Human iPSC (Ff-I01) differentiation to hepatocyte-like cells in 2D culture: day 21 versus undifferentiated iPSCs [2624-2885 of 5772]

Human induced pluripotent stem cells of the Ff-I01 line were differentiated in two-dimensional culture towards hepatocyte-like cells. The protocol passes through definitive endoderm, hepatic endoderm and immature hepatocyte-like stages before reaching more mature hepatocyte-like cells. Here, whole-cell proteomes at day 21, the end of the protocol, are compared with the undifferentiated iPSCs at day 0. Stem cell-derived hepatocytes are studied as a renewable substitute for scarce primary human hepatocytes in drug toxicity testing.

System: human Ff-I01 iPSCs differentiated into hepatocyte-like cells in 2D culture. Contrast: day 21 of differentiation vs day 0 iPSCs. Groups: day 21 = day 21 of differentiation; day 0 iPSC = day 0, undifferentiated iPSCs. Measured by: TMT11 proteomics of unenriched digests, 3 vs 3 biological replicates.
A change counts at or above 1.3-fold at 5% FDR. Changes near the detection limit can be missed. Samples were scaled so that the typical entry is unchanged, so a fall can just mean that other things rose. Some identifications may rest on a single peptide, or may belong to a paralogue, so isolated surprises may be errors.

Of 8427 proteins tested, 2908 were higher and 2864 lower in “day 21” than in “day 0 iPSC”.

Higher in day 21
* CCNY – Cyclin-Y [Q8ND76]  3.7x, 3/3 agree
* TMED2 – Transmembrane emp24 domain-containing protein 2 [Q15363]  3.7x, 3/3 agree
* CTDNEP1 – CTD nuclear envelope phosphatase 1 [I3L1D9]  3.7x, 3/3 agree
* PRDM2 – PR domain zinc finger protein 2 [Q13029]  3.7x, 3/3 agree
* BSPRY – B box and SPRY domain-containing protein [Q5W0U4]  3.7x, 3/3 agree
* SLC38A7 – Sodium-coupled neutral amino acid transporter 7 [Q9NVC3]  3.7x, 3/3 agree
* ATP2A2 – Sarcoplasmic/endoplasmic reticulum calcium ATPase 2 [P16615]  3.7x, 3/3 agree
* COX19 – Cytochrome c oxidase assembly protein COX19 [Q49B96]  3.7x, 3/3 agree
* SLC30A5 – Proton-coupled zinc antiporter SLC30A5 [Q8TAD4]  3.7x, 3/3 agree
* LLGL2 – Lethal(2) giant larvae protein homolog 2 [J3QRV5]  3.7x, 3/3 agree
* TMEM199 – Transmembrane protein 199 [J3KS81]  3.7x, 3/3 agree
* GORASP2 – Golgi reassembly-stacking protein 2 [Q9H8Y8]  3.7x, 3/3 agree
* GRPEL1 – GrpE protein homolog 1, mitochondrial [Q9HAV7]  3.7x, 3/3 agree
* STX5 – Syntaxin-5 [Q13190]  3.7x, 3/3 agree
* FITM2 – Acyl-coenzyme A diphosphatase FITM2 [Q8N6M3]  3.7x, 2/2 agree
* ERGIC2 – Endoplasmic reticulum-Golgi intermediate compartment protein 2 [Q96RQ1]  3.7x, 3/3 agree
* AMFR – E3 ubiquitin-protein ligase AMFR [Q9UKV5]  3.7x, 3/3 agree
* EOGT – EGF domain-specific O-linked N-acetylglucosamine transferase [Q5NDL2]  3.7x, 3/3 agree
* ERBIN – Erbin [Q96RT1]  3.7x, 3/3 agree
* MFSD10 – Major facilitator superfamily domain-containing protein 10 [D6RIZ4]  3.7x, 3/3 agree
* CLCN3 – H(+)/Cl(-) exchange transporter 3 [P51790]  3.7x, 3/3 agree
* CNN1 – Calponin-1 [P51911]  3.7x, 3/3 agree
* XIRP2 – Xin actin-binding repeat-containing protein 2 [A4UGR9]  3.7x, 3/3 agree
* MYADM – Myeloid-associated differentiation marker [C9JZL8]  3.7x, 3/3 agree
* CORO1C – Coronin-1C [Q9ULV4]  3.7x, 3/3 agree
* LETMD1 – LETM1 domain-containing protein 1 [F8VZA2]  3.7x, 3/3 agree
* DUSP3 – Dual specificity protein phosphatase 3 [P51452]  3.7x, 3/3 agree
* SC5D – Lathosterol oxidase [O75845]  3.6x, 3/3 agree
* DHRSX – Polyprenol dehydrogenase [Q8N5I4]  3.6x, 2/2 agree
* CLCN5 – H(+)/Cl(-) exchange transporter 5 [P51795]  3.6x, 3/3 agree
* STAP2 – Signal-transducing adaptor protein 2 [M0R0J5]  3.6x, 2/2 agree
* CRYZ – Quinone oxidoreductase [Q08257]  3.6x, 3/3 agree
* PPTC7 – Protein phosphatase PTC7 homolog [Q8NI37]  3.6x, 3/3 agree
* C17orf62 – Cytochrome b-245 chaperone 1 [J3KTF4]  3.6x, 3/3 agree
* SDR39U1 – Epimerase family protein SDR39U1 [Q9NRG7]  3.6x, 3/3 agree
* TM9SF2 – Transmembrane 9 superfamily member 2 [Q99805]  3.6x, 3/3 agree
* ADCY6 – Adenylate cyclase type 6 [O43306]  3.6x, 3/3 agree
* DHRS1 – Dehydrogenase/reductase SDR family member 1 [Q96LJ7]  3.6x, 3/3 agree
* PLBD1 – Phospholipase B-like 1 [Q6P4A8]  3.6x, 3/3 agree
* ELFN1 – Protein ELFN1 [P0C7U0]  3.6x, 3/3 agree
* OPTN – Optineurin [Q96CV9]  3.6x, 3/3 agree
* NOSTRIN – Nostrin [Q8IVI9]  3.6x, 3/3 agree
* DYNC1I1 – Cytoplasmic dynein 1 intermediate chain 1 [O14576]  3.6x, 3/3 agree
* EPCAM – Epithelial cell adhesion molecule [B5MCA4]  3.6x, 3/3 agree
* CNNM3 – Metal transporter CNNM3 [Q8NE01]  3.6x, 3/3 agree
* TMEM59 – Transmembrane protein 59 [Q9BXS4]  3.6x, 3/3 agree
* OPA3 – Optic atrophy 3 protein [Q9H6K4]  3.6x, 3/3 agree
* PICALM – Phosphatidylinositol-binding clathrin assembly protein [Q13492]  3.6x, 3/3 agree
* RAB9A – Ras-related protein Rab-9A [P51151]  3.6x, 3/3 agree
* SEMA3G – Semaphorin-3G [Q9NS98]  3.6x, 2/2 agree
* MYO18A – Unconventional myosin-XVIIIa [J3KNX9]  3.6x, 3/3 agree
* SLC25A4 – ADP/ATP translocase 1 [P12235]  3.6x, 3/3 agree
* EPB41L3 – Band 4.1-like protein 3 [Q9Y2J2]  3.6x, 3/3 agree
* UBE2J1 – Ubiquitin-conjugating enzyme E2 J1 [Q9Y385]  3.6x, 3/3 agree
* RAB43 – Ras-related protein Rab-43 [Q86YS6]  3.6x, 3/3 agree
* CAPG – Macrophage-capping protein [P40121]  3.6x, 3/3 agree
* GUK1 – Guanylate kinase [B1ANH0]  3.6x, 3/3 agree
* GPAA1 – GPI-anchor transamidase component GPAA1 [O43292]  3.6x, 3/3 agree
* SERPINB1 – Leukocyte elastase inhibitor [P30740]  3.6x, 3/3 agree
* ATL3 – Atlastin-3 [Q6DD88]  3.6x, 3/3 agree
* SUOX – Sulfite oxidase, mitochondrial [P51687]  3.6x, 3/3 agree
* SNX14 – Sorting nexin-14 [Q9Y5W7]  3.6x, 3/3 agree
* ERLIN2 – Erlin-2 [O94905]  3.6x, 3/3 agree
* JTB – Protein JTB [O76095]  3.6x, 3/3 agree
* ENPP4 – Bis(5'-adenosyl)-triphosphatase ENPP4 [Q9Y6X5]  3.6x, 3/3 agree
* SMIM12 – Small integral membrane protein 12 [Q96EX1]  3.6x, 3/3 agree
* MAN1B1 – Endoplasmic reticulum mannosyl-oligosaccharide 1,2-alpha-mannosidase [Q9UKM7]  3.6x, 3/3 agree
* ITGB6 – Integrin beta [E9PEE8]  3.6x, 3/3 agree
* PLEKHM1 – Pleckstrin homology domain-containing family M member 1 [F8W648]  3.6x, 2/2 agree
* COMMD3 – COMM domain-containing protein 3 [Q9UBI1]  3.6x, 3/3 agree
* MANBAL – Protein MANBAL [Q9NQG1]  3.6x, 2/2 agree
* PCBD1 – Pterin-4-alpha-carbinolamine dehydratase [P61457]  3.6x, 3/3 agree
* UBE4A – Ubiquitin conjugation factor E4 A [Q14139]  3.6x, 3/3 agree
* MTIF2 – Translation initiation factor IF-2, mitochondrial [P46199]  3.5x, 3/3 agree
* NKX2-8 – Homeobox protein Nkx-2.8 [O15522]  3.5x, 3/3 agree
* GALNT10 – Polypeptide N-acetylgalactosaminyltransferase 10 [Q86SR1]  3.5x, 3/3 agree
* GMPR – GMP reductase 1 [P36959]  3.5x, 3/3 agree
* SELS – Selenoprotein S [Q6GYA4]  3.5x, 3/3 agree
* EMC4 – ER membrane protein complex subunit 4 [Q5J8M3]  3.5x, 3/3 agree
* ZFAND2B – AN1-type zinc finger protein 2B [E9PFU9]  3.5x, 3/3 agree
* PDLIM5 – PDZ and LIM domain protein 5 [Q96HC4]  3.5x, 3/3 agree
* SLC7A5 – Large neutral amino acids transporter small subunit 1 [Q01650]  3.5x, 3/3 agree
* POGLUT3 – Protein O-glucosyltransferase 3 [Q7Z4H8]  3.5x, 3/3 agree
* CALD1 – Caldesmon [Q05682]  3.5x, 3/3 agree
* HSD17B4 – Peroxisomal multifunctional enzyme type 2 [P51659]  3.5x, 3/3 agree
* PLXNA2 – Plexin-A2 [O75051]  3.5x, 3/3 agree
* HTD2 – Hydroxyacyl-thioester dehydratase type 2, mitochondrial [P86397]  3.5x, 3/3 agree
* DNAJC5 – DnaJ homolog subfamily C member 5 [Q9H3Z4]  3.5x, 3/3 agree
* PHYKPL – 5-phosphohydroxy-L-lysine phospho-lyase [H7BYK2]  3.5x, 3/3 agree
* CHST3 – Carbohydrate sulfotransferase 3 [Q7LGC8]  3.5x, 3/3 agree
* STEAP2 – Metalloreductase STEAP2 [B5MC02]  3.5x, 3/3 agree
* CERS1 – Ceramide synthase 1 [P27544]  3.5x, 3/3 agree
* PMM1 – Phosphomannomutase 1 [Q92871]  3.5x, 3/3 agree
* LETM1 – Mitochondrial proton/calcium exchanger protein [O95202]  3.5x, 3/3 agree
* PDIA6 – Protein disulfide-isomerase A6 [Q15084]  3.5x, 3/3 agree
* GLMP – Glycosylated lysosomal membrane protein [Q8WWB7]  3.5x, 3/3 agree
* MRPL30 – Large ribosomal subunit protein uL30m [Q8TCC3]  3.5x, 3/3 agree
* ABCB11 – Bile salt export pump [O95342]  3.5x, 2/2 agree
* TAOK3 – Serine/threonine-protein kinase TAO3 [Q9H2K8]  3.5x, 3/3 agree
* PLCXD3 – PI-PLC X domain-containing protein 3 [Q63HM9]  3.5x, 3/3 agree
* AUP1 – Lipid droplet-regulating VLDL assembly factor AUP1 [Q9Y679]  3.5x, 3/3 agree
* DKK1 – Dickkopf-related protein 1 [O94907]  3.5x, 2/2 agree
* SEC14L2 – SEC14-like protein 2 [O76054]  3.5x, 3/3 agree
* MARS2 – Methionine--tRNA ligase, mitochondrial [Q96GW9]  3.5x, 3/3 agree
* VAPA – Vesicle-associated membrane protein-associated protein A [Q9P0L0]  3.5x, 3/3 agree
* VAT1 – Synaptic vesicle membrane protein VAT-1 homolog [Q99536]  3.5x, 3/3 agree
* ARL1 – ADP-ribosylation factor-like protein 1 [P40616]  3.5x, 3/3 agree
* TRPM7 – Transient receptor potential cation channel subfamily M member 7 [H0YLN8]  3.5x, 3/3 agree
* APMAP – Adipocyte plasma membrane-associated protein [Q9HDC9]  3.5x, 3/3 agree
* DLG1 – Disks large homolog 1 [Q12959]  3.5x, 3/3 agree
* ATAD3A – ATPase family AAA domain-containing protein 3A [Q9NVI7]  3.4x, 3/3 agree
* TMEM222 – Transmembrane protein 222 [H0Y870]  3.4x, 3/3 agree
* GALNT11 – Polypeptide N-acetylgalactosaminyltransferase 11 [Q8NCW6]  3.4x, 3/3 agree
* GLDC – Glycine dehydrogenase (decarboxylating), mitochondrial [P23378]  3.4x, 3/3 agree
* DAG1 – Dystroglycan 1 [Q14118]  3.4x, 3/3 agree
* TMEM43 – Transmembrane protein 43 [Q9BTV4]  3.4x, 3/3 agree
* TPK1 – Thiamin pyrophosphokinase 1 [F8WCM7]  3.4x, 3/3 agree
* CLDN7 – Claudin [K7EP40]  3.4x, 3/3 agree
* HAGH – Hydroxyacylglutathione hydrolase, mitochondrial [Q16775]  3.4x, 3/3 agree
* PI4K2B – Phosphatidylinositol 4-kinase type 2-beta [Q8TCG2]  3.4x, 3/3 agree
* C6orf120 – UPF0669 protein C6orf120 [J3KQ97]  3.4x, 3/3 agree
* STARD3NL – MLN64 N-terminal domain homolog [C9JPX5]  3.4x, 3/3 agree
* ATP9B – Probable phospholipid-transporting ATPase IIB [O43861]  3.4x, 3/3 agree
* SHTN1 – Shootin-1 [A0MZ66]  3.4x, 3/3 agree
* KXD1 – KxDL motif-containing protein 1 [M0QY77]  3.4x, 3/3 agree
* TOM1L2 – TOM1-like protein 2 [Q6ZVM7]  3.4x, 3/3 agree
* HACD3 – Very-long-chain (3R)-3-hydroxyacyl-CoA dehydratase 3 [Q9P035]  3.4x, 3/3 agree
* IHH – Indian hedgehog protein [Q14623]  3.4x, 3/3 agree
* GALNT6 – Polypeptide N-acetylgalactosaminyltransferase 6 [Q8NCL4]  3.4x, 2/2 agree
* ZAP70 – Tyrosine-protein kinase ZAP-70 [P43403]  3.4x, 3/3 agree
* TTC7A – Tetratricopeptide repeat protein 7A [Q9ULT0]  3.4x, 3/3 agree

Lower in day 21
* HSPB11 – Intraflagellar transport protein 25 homolog [A6NIR2]  2.7x, 3/3 agree
* THUMPD3 – tRNA (guanine(6)-N(2))-methyltransferase THUMP3 [Q9BV44]  2.7x, 3/3 agree
* GALNT17 – Polypeptide N-acetylgalactosaminyltransferase 17 [Q6IS24]  2.7x, 2/2 agree
* YWHAB – 14-3-3 protein beta/alpha [P31946]  2.7x, 3/3 agree
* TUBB4B – Tubulin beta-4B chain [P68371]  2.7x, 3/3 agree
* ZRANB2 – Zinc finger Ran-binding domain-containing protein 2 [O95218]  2.7x, 3/3 agree
* FARSA – Phenylalanine--tRNA ligase alpha subunit [Q9Y285]  2.7x, 3/3 agree
* PARG – Poly(ADP-ribose) glycohydrolase [Q86W56]  2.7x, 3/3 agree
* ATG7 – Ubiquitin-like modifier-activating enzyme ATG7 [O95352]  2.7x, 3/3 agree
* LRWD1 – Leucine-rich repeat and WD repeat-containing protein 1 [Q9UFC0]  2.7x, 3/3 agree
* RCCD1 – RCC1 domain-containing protein 1 [A6NED2]  2.6x, 3/3 agree
* UTP4 – U3 small nucleolar RNA-associated protein 4 homolog [Q969X6]  2.6x, 3/3 agree
* WAPL – Wings apart-like protein homolog [Q7Z5K2]  2.6x, 3/3 agree
* POT1 – Protection of telomeres protein 1 [A8MTK3]  2.6x, 3/3 agree
* PTK7 – Inactive tyrosine-protein kinase 7 [Q13308]  2.6x, 3/3 agree
* OXSR1 – Serine/threonine-protein kinase OSR1 [O95747]  2.6x, 3/3 agree
* RNF10 – E3 ubiquitin-protein ligase RNF10 [Q8N5U6]  2.6x, 2/2 agree
* GTF2F2 – General transcription factor IIF subunit 2 [P13984]  2.6x, 3/3 agree
* CDS2 – Phosphatidate cytidylyltransferase 2 [O95674]  2.6x, 3/3 agree
* ZCRB1 – Zinc finger CCHC-type and RNA-binding motif-containing protein 1 [Q8TBF4]  2.6x, 3/3 agree
* ACAD8 – Isobutyryl-CoA dehydrogenase, mitochondrial [Q9UKU7]  2.6x, 3/3 agree
* GABARAPL2 – Gamma-aminobutyric acid receptor-associated protein-like 2 [P60520]  2.6x, 3/3 agree
* DNAJA2 – DnaJ homolog subfamily A member 2 [O60884]  2.6x, 3/3 agree
* PRPF39 – Pre-mRNA-processing factor 39 [Q86UA1]  2.6x, 3/3 agree
* METTL3 – N(6)-adenosine-methyltransferase catalytic subunit METTL3 [Q86U44]  2.6x, 3/3 agree
* BRD4 – Bromodomain-containing protein 4 [O60885]  2.6x, 3/3 agree
* RWDD4 – RWD domain-containing protein 4 [K4DI92]  2.6x, 3/3 agree
* TRAF2 – TNF receptor-associated factor 2 [Q12933]  2.6x, 3/3 agree
* ARL6 – ADP-ribosylation factor-like protein 6 [Q9H0F7]  2.6x, 3/3 agree
* RBPJ – Recombining binding protein suppressor of hairless [Q06330]  2.6x, 3/3 agree
* TP53BP1 – TP53-binding protein 1 [Q12888]  2.6x, 3/3 agree
* HAUS2 – HAUS augmin-like complex subunit 2 [Q9NVX0]  2.6x, 3/3 agree
* HMGA1 – High mobility group protein HMG-I/HMG-Y [P17096]  2.6x, 3/3 agree
* PHF23 – PHD finger protein 23 [Q9BUL5]  2.6x, 3/3 agree
* SHF – Src homology 2 domain containing F [H0YLD8]  2.6x, 3/3 agree
* CEP120 – Centrosomal protein of 120 kDa [D6REX9]  2.6x, 2/2 agree
* XRN2 – 5'-3' exoribonuclease 2 [Q9H0D6]  2.6x, 3/3 agree
* LSM1 – U6 snRNA-associated Sm-like protein LSm1 [O15116]  2.6x, 3/3 agree
* TERF2IP – Telomeric repeat-binding factor 2-interacting protein 1 [Q9NYB0]  2.6x, 3/3 agree
* ESD – S-formylglutathione hydrolase [P10768]  2.6x, 3/3 agree
* EZH2 – Histone-lysine N-methyltransferase EZH2 [Q15910]  2.6x, 3/3 agree
* CRBN – Protein cereblon [J3QT87]  2.6x, 3/3 agree
* CPSF6 – Cleavage and polyadenylation specificity factor subunit 6 [F8WJN3]  2.6x, 3/3 agree
* POLL – DNA polymerase lambda [Q5JQP8]  2.6x, 3/3 agree
* SMC5 – Structural maintenance of chromosomes protein 5 [Q8IY18]  2.6x, 3/3 agree
* HTATSF1 – 17S U2 SnRNP complex component HTATSF1 [O43719]  2.6x, 3/3 agree
* MAP7D3 – MAP7 domain-containing protein 3 [Q8IWC1]  2.6x, 3/3 agree
* WAC – WW domain-containing adapter protein with coiled-coil [Q9BTA9]  2.6x, 3/3 agree
* ANAPC7 – Anaphase-promoting complex subunit 7 [Q9UJX3]  2.6x, 3/3 agree
* C1orf21 – Uncharacterized protein C1orf21 [Q9H246]  2.6x, 2/2 agree
* CRKL – Crk-like protein [P46109]  2.6x, 3/3 agree
* YY1AP1 – YY1-associated protein 1 [Q9H869]  2.6x, 3/3 agree
* UST – Uronyl 2-sulfotransferase [Q9Y2C2]  2.6x, 2/2 agree
* SCNM1 – Sodium channel modifier 1 [Q9BWG6]  2.6x, 2/2 agree
* PAN3 – PAN2-PAN3 deadenylation complex subunit PAN3 [Q58A45]  2.6x, 3/3 agree
* CTU1 – Cytoplasmic tRNA 2-thiolation protein 1 [Q7Z7A3]  2.6x, 3/3 agree
* NCL – Nucleolin [P19338]  2.6x, 3/3 agree
* CZIB – CXXC motif containing zinc binding protein [Q9NWV4]  2.6x, 3/3 agree
* TRMT6 – tRNA (adenine(58)-N(1))-methyltransferase non-catalytic subunit TRM6 [Q9UJA5]  2.6x, 3/3 agree
* COPS7B – COP9 signalosome complex subunit 7b [J3KQ34]  2.6x, 3/3 agree
* GALNT16 – Polypeptide N-acetylgalactosaminyltransferase 16 [Q8N428]  2.6x, 2/2 agree
* FHL3 – Four and a half LIM domains protein 3 [Q13643]  2.6x, 3/3 agree
* RIN1 – Ras and Rab interactor 1 [E7EM96]  2.6x, 2/2 agree
* PAK1IP1 – p21-activated protein kinase-interacting protein 1 [Q9NWT1]  2.6x, 3/3 agree
* ABL2 – Tyrosine-protein kinase ABL2 [P42684]  2.6x, 3/3 agree
* SUMO1 – Small ubiquitin-related modifier 1 [B8ZZN6]  2.6x, 3/3 agree
* BRWD3 – Bromodomain and WD repeat-containing protein 3 [Q6RI45]  2.6x, 3/3 agree
* CWF19L1 – CWF19-like protein 1 [Q69YN2]  2.6x, 3/3 agree
* PTPRS – Protein-tyrosine-phosphatase [G8JL96]  2.6x, 3/3 agree
* MZT1 – Mitotic-spindle organizing protein 1 [Q08AG7]  2.6x, 3/3 agree
* ZNF511 – Zinc finger protein 511 [Q8NB15]  2.6x, 3/3 agree
* UTP18 – U3 small nucleolar RNA-associated protein 18 homolog [Q9Y5J1]  2.6x, 3/3 agree
* SMCHD1 – Structural maintenance of chromosomes flexible hinge domain-containing protein 1 [A6NHR9]  2.6x, 3/3 agree
* SUDS3 – Sin3 histone deacetylase corepressor complex component SDS3 [Q9H7L9]  2.6x, 3/3 agree
* ZNF106 – Zinc finger protein 106 [Q9H2Y7]  2.6x, 3/3 agree
* RANBP3 – Ran-binding protein 3 [B7Z7F3]  2.6x, 3/3 agree
* IFRD2 – Interferon-related developmental regulator 2 [Q12894]  2.6x, 2/2 agree
* R3HDM2 – R3H domain-containing protein 2 [B5MCU0]  2.6x, 3/3 agree
* DDX18 – ATP-dependent RNA helicase DDX18 [Q9NVP1]  2.6x, 3/3 agree
* MED29 – Mediator of RNA polymerase II transcription subunit 29 [Q9NX70]  2.6x, 3/3 agree
* UHRF2 – E3 ubiquitin-protein ligase UHRF2 [Q96PU4]  2.6x, 3/3 agree
* BUD23 – 18S rRNA (guanine-N(7))-methyltransferase [O43709]  2.6x, 3/3 agree
* TBCC – Tubulin-specific chaperone C [Q15814]  2.6x, 3/3 agree
* TOR3A – Torsin-3A [Q9H497]  2.6x, 3/3 agree
* SMARCB1 – SWI/SNF-related matrix-associated actin-dependent regulator of chromatin subfamily B member 1 [Q12824]  2.6x, 3/3 agree
* PIPOX – Peroxisomal sarcosine oxidase [Q9P0Z9]  2.6x, 3/3 agree
* EXOSC7 – Exosome complex component RRP42 [Q15024]  2.6x, 3/3 agree
* INO80C – INO80 complex subunit C [K7EIY8]  2.6x, 3/3 agree
* ALMS1 – Alstrom syndrome protein 1 [B8ZZJ3]  2.6x, 3/3 agree
* SGTA – Small glutamine-rich tetratricopeptide repeat-containing protein alpha [O43765]  2.6x, 3/3 agree
* DCAF13 – DDB1- and CUL4-associated factor 13 [Q9NV06]  2.6x, 3/3 agree
* LUC7L3 – Luc7-like protein 3 [O95232]  2.6x, 3/3 agree
* NUP62 – Nuclear pore glycoprotein p62 [P37198]  2.6x, 3/3 agree
* CREBBP – CREB-binding protein [Q92793]  2.6x, 3/3 agree
* SLC2A1 – Solute carrier family 2, facilitated glucose transporter member 1 [P11166]  2.6x, 3/3 agree
* HSF1 – Heat shock factor protein 1 [Q00613]  2.6x, 3/3 agree
* RNF141 – RING finger protein 141 [E9PLX2]  2.6x, 2/2 agree
* MFGE8 – Lactadherin [F5H7N9]  2.6x, 3/3 agree
* DDX59 – Probable ATP-dependent RNA helicase DDX59 [Q5T1V6]  2.5x, 3/3 agree
* SCAF1 – Splicing factor, arginine/serine-rich 19 [Q9H7N4]  2.5x, 3/3 agree
* LRRC42 – Leucine-rich repeat-containing protein 42 [Q9Y546]  2.5x, 3/3 agree
* DUS3L – tRNA-dihydrouridine(47) synthase [NAD(P)(+)]-like [Q96G46]  2.5x, 3/3 agree
* TXNDC16 – Thioredoxin domain-containing protein 16 [Q9P2K2]  2.5x, 3/3 agree
* NCAM1 – Neural cell adhesion molecule 1 [P13591]  2.5x, 3/3 agree
* GTF2F1 – General transcription factor IIF subunit 1 [P35269]  2.5x, 3/3 agree
* SENP8 – Sentrin-specific protease 8 [Q96LD8]  2.5x, 3/3 agree
* RAP1GDS1 – Rap1 GTPase-GDP dissociation stimulator 1 [P52306]  2.5x, 3/3 agree
* ARID1A – AT-rich interactive domain-containing protein 1A [O14497]  2.5x, 3/3 agree
* CCDC25 – Coiled-coil domain-containing protein 25 [Q86WR0]  2.5x, 3/3 agree
* RBX1 – E3 ubiquitin-protein ligase RBX1 [P62877]  2.5x, 3/3 agree
* CWC22 – Pre-mRNA-splicing factor CWC22 homolog [B7WP27]  2.5x, 3/3 agree
* KCMF1 – E3 ubiquitin-protein ligase KCMF1 [Q9P0J7]  2.5x, 3/3 agree
* WBP4 – WW domain-binding protein 4 [O75554]  2.5x, 3/3 agree
* ARK2N – Protein ARK2N [Q96B23]  2.5x, 3/3 agree
* PPT1 – Palmitoyl-protein thioesterase 1 [P50897]  2.5x, 3/3 agree
* HNRNPK – Heterogeneous nuclear ribonucleoprotein K [P61978]  2.5x, 3/3 agree
* EEF2K – Eukaryotic elongation factor 2 kinase [O00418]  2.5x, 3/3 agree
* CHD7 – Chromodomain-helicase-DNA-binding protein 7 [Q9P2D1]  2.5x, 3/3 agree
* TTC33 – Tetratricopeptide repeat protein 33 [Q6PID6]  2.5x, 3/3 agree
* DNM3 – Dynamin-3 [E5RHK8]  2.5x, 2/2 agree
* CBY1 – Protein chibby homolog 1 [B0QY54]  2.5x, 3/3 agree
* ZMIZ2 – Zinc finger MIZ domain-containing protein 2 [E7EWM3]  2.5x, 2/2 agree
* UBE2A – Ubiquitin-conjugating enzyme E2 A [P49459]  2.5x, 3/3 agree
* CSDE1 – Cold shock domain-containing protein E1 [O75534]  2.5x, 3/3 agree
* SMARCE1 – SWI/SNF-related matrix-associated actin-dependent regulator of chromatin subfamily E member 1 [Q969G3]  2.5x, 3/3 agree
* CCDC86 – Coiled-coil domain-containing protein 86 [Q9H6F5]  2.5x, 3/3 agree
* DDX5 – Probable ATP-dependent RNA helicase DDX5 [P17844]  2.5x, 3/3 agree
* ZMIZ1 – Zinc finger MIZ domain-containing protein 1 [Q9ULJ6]  2.5x, 3/3 agree
* C2orf76 – UPF0538 protein C2orf76 [Q3KRA6]  2.5x, 3/3 agree
* FAAP100 – Fanconi anemia core complex-associated protein 100 [Q0VG06]  2.5x, 3/3 agree
* SPATA33 – Spermatogenesis-associated protein 33 [J3KRC8]  2.5x, 2/2 agree